Acetolactate synthase, small subunit, putative (LOC_Os11g14950), Oryza sativa

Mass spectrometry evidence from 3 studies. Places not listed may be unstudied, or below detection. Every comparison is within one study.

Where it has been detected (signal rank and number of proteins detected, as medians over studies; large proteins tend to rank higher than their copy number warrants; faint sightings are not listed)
- seed | rank 720 of 6000 (1 study)
- leaf | rank 1100 of 5400 (2 studies, 550 to 1600)
- leaf (Oryza sativa with Magnaporthe oryzae) | rank 830 of 2300 (1 study)
- anther | rank 910 of 1700 (1 study)

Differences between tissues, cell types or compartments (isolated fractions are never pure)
- seed vs leaf, in Oryza sativa: 3.1x higher (n=3)